## RIPK3 Receptor-interacting serine/threonine-protein kinase 3, Homo sapiens

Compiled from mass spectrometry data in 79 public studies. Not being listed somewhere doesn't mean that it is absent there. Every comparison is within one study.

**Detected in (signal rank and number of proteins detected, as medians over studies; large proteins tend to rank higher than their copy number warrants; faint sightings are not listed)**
- colon goblet cells [no. 1500 of 6800 (1 study)]
- gingival fibroblasts (Homo sapiens with Human alphaherpesvirus 1) [no. 1400 of 5200 (1 study)]
- jejunal enterocytes [no. 2100 of 6200 (1 study)]
- microglia [no. 2400 of 7200 (1 study)]
- transplanted colon organoids [no. 2400 of 6700 (1 study)]
- iPSC-derived macrophages [no. 2200 of 5300 (3 studies, 2100 to 3100)]
- iPSC-derived microglia [no. 2700 of 6500 (3 studies, 1400 to 2800)]
- mature monocyte-derived dendritic cells (Homo sapiens with human herpesvirus 1) [no. 2100 of 3800 (1 study)]
- mature monocyte-derived dendritic cells [no. 2200 of 3800 (1 study)]
- jejunal mucosa [no. 2900 of 6400 (1 study)]
- bronchoalveolar lavage fluid [no. 2500 of 4600 (1 study)]
- monocyte-derived mature dendritic cells [no. 2300 of 3900 (1 study)]
- THP-1 macrophages (Homo sapiens with Vaccinia virus) [no. 3100 of 7200 (1 study)]
- colon organoids [no. 3200 of 7500 (1 study)]
- mature monocyte-derived dendritic cells (Homo sapiens with human herpesvirus 2) [no. 2300 of 3800 (1 study)]
- tear fluid [no. 2100 of 3200 (2 studies, 2000 to 2200)]
- T cells [no. 2400 of 4200 (2 studies, 2000 to 2900)]
- bronchial epithelial cells (Homo sapiens with Severe acute respiratory syndrome coronavirus 2) [no. 2800 of 5400 (1 study)]
- intestinal organoid monolayers (Homo sapiens with microbial community) [no. 3000 of 6300 (1 study)]
- THP-1 macrophages [no. 3300 of 7100 (1 study)]
- RC-K8 cells [no. 3500 of 7800 (1 study)]
- monocyte-derived mature dendritic cells (Homo sapiens with Human alphaherpesvirus 2) [no. 2400 of 3900 (1 study)]
- LS174T cells [no. 3100 of 6000 (1 study)]
- monocyte-derived mature dendritic cells (Homo sapiens with Human alphaherpesvirus 1) [no. 2500 of 3900 (1 study)]
- dermal fibroblasts [no. 3100 of 5800 (3 studies, 1900 to 3400)]
- colon [no. 2800 of 4800 (3 studies, 2300 to 4100)]
- LS180 cells [no. 4200 of 11000 (1 study)]
- monocyte-derived macrophages [no. 3100 of 5700 (4 studies, 2700 to 3700)]
- bronchial epithelial cells [no. 3000 of 5500 (1 study)]
- bronchial epithelial cells (Homo sapiens with Severe acute respiratory syndrome-related coronavirus) [no. 3100 of 5400 (1 study)]
- colorectal tumor [no. 3400 of 6600 (2 studies, 2100 to 4800)]
- blood neutrophils [no. 3000 of 4400 (4 studies, 1800 to 3100)]
- esophagus [no. 3500 of 5900 (2 studies)]
- MM.1S cells [no. 4200 of 8300 (1 study)]
- OCI-Ly1 cells [no. 4100 of 7900 (1 study)]
- SW1463 cells [no. 4300 of 8600 (1 study)]
- neutrophils [no. 3300 of 5000 (1 study)]
- HT-29 cells [no. 4600 of 9400 (2 studies, 4300 to 5000)]
- colorectal cancer organoids [no. 3800 of 6400 (1 study)]
- memory T cells [no. 3600 of 5500 (1 study)]
- intestinal epithelial cell monolayers [no. 3600 of 5500 (1 study)]
- MV4-11 cells [no. 4400 of 8400 (2 studies, 3800 to 5100)]
- pancreas [no. 3900 of 6200 (1 study)]
- LS1034 cells [no. 4400 of 7900 (1 study)]
- KYSE-270 cells [no. 4600 of 8300 (1 study)]
- peripheral blood mononuclear cells [no. 4200 of 6600 (1 study)]
- KBM-7 cells [no. 4600 of 7500 (1 study)]
- melanoma [no. 4600 of 7300 (1 study)]
- synovial fibroblasts [no. 4200 of 6000 (1 study)]
- jejunal enteroids [no. 4400 of 6700 (1 study)]
- THP-1 cells [no. 4500 of 7100 (1 study)]
- leukemic stem/progenitor cells [no. 4800 of 7800 (1 study)]
- ovarian tumor [no. 5200 of 8900 (1 study)]
- Jurkat cells [no. 5100 of 8300 (2 studies, 4800 to 5300)]
- CD8+ CAR-T cells [no. 4500 of 6400 (1 study)]
- lung [no. 5600 of 9800 (2 studies, 5600 to 5700)]
- patient-derived tumoroids [no. 4600 of 6600 (1 study)]
- organotypic epidermis [no. 4700 of 6700 (1 study)]
- mobilized peripheral blood CD34+ cells [no. 5400 of 8300 (1 study)]
- cardiac endothelial cells [no. 5800 of 8400 (1 study)]
- head and neck squamous cell carcinoma tumor [no. 6300 of 9200 (1 study)]
- Huh7 cells [no. 7600 of 11000 (1 study)]

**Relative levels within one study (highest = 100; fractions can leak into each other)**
- SK-BR-3 cells 100, HCC70 cells 29, LCC2 cells 19, MCF7 cells 16, down to BT-549 cells 12
- T47D cells 100, HCC38 cells 35, HCC1419 cells 34, CAL-51 cells 34, down to HCC1143 cells 24
- TALL-104 cells 100, KOPN-8 cells 64, COG-LL-394h cells 61, TANOUE cells 43, down to ALL-PO cells 7

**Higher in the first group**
- DZNep vs vehicle, mock-infected — primary normal human bronchial epithelial cells (NHBE) grown in culture — 1.5x (n=6)
- DZNep vs vehicle, SARS-CoV infected — primary normal human bronchial epithelial cells (NHBE) grown in culture — 1.5x (n=6)
- differentiated cells vs stem cells — differentiated epithelial cells of human colon organoids grown in vitro vs stem cells of human colon organoids grown in vitro — 1.5x (n=3)
- neoplastic parenchyma vs histologically healthy acinar parenchyma — microdissected parenchymal regions of pancreas from pancreatic ductal adenocarcinoma patients — 4.8x (n=9)
- passage 0 vs day 17 of differentiation — human induced pluripotent stem cells differentiated into keratinocytes in culture — 1.9x (n=5)
- basal-out suspension culture vs Matrigel culture, both in differentiation medium for 6 days — human jejunal enteroids derived from adult stem cells — 4.5x (n=4)
- apical-out suspension culture vs Matrigel culture, both in differentiation medium for 6 days — human jejunal enteroids derived from adult stem cells — 4.7x (n=4)
- M1 polarization (LPS + IFN-gamma) vs M2 polarization (IL-4 + IL-13) — in vitro polarized macrophages derived from blood monocytes of healthy donors — 1.9x (n=3)
- CAF-induced MDSC vs immature dendritic cells — monocyte-derived myeloid cells from healthy human blood donors — 1.5x (n=3)

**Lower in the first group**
- EBV infection (28 days) vs uninfected — primary B cells isolated from human peripheral blood and cultured — 1.3x (n=3)
- iPSC 201B7 vs parental dermal fibroblasts — human induced pluripotent stem cells 201B7 vs human dermal fibroblasts HDF1388 in culture — quantified only in Fibroblasts (n=3)
- day 17 of differentiation vs day 0 — human induced pluripotent stem cells differentiated into keratinocytes in culture — 2x (n=5)
- large cell neuroendocrine carcinoma vs adenocarcinoma — early-stage non-small cell lung cancer tumours — 1.4x (n=10)
- E14 (1 µM, 18 h) vs DMSO — human MM.1S multiple myeloma cells — 1.8x (n=4)

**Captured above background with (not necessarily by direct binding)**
- 1 µM XO44 probe vs no probe (DMSO only) — XO44 probe pull-downs from human MV4-11 cells — quantified only in Probe only (n=2)

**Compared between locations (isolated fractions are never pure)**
- nucleus vs cytosol, resting cells — Homo sapiens CD4+ T cells — 2.6x lower (n=3)
- membrane/organelle fraction vs cytosol, resting cells — Homo sapiens CD4+ T cells — 2.8x lower (n=3)

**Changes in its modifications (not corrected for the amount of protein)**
- S227 phosphorylation (Q9Y572): overnight delay vs direct processing, both snap-frozen — mononuclear cells from acute myeloid leukemia patient blood, snap-frozen — 2.8x higher (n=2)
- S316 phosphorylation (Q9Y572): 10% serum (10 min) vs untreated — human HaCaT cells — 2.8x higher (n=4)
- S367 phosphorylation (Q9Y572): 30 min anti-IgM stimulation vs unstimulated, both with DMSO solvent — human BL-2 Burkitt lymphoma cells — 2.3x higher (n=2)
- S367 phosphorylation (Q9Y572): SCF (30 min) vs untreated — human skin-derived mast cells cultured from skin — 1.7x lower (n=3)
- S367 phosphorylation (Q9Y572): SCF (30 min) vs untreated — human skin-derived mast cells cultured from foreskin tissue — 1.7x lower (n=3)
- S410 phosphorylation (Q9Y572): lapatinib (24 h) vs DMSO — human OE19 oesophageal adenocarcinoma cells — 2.5x lower (n=3)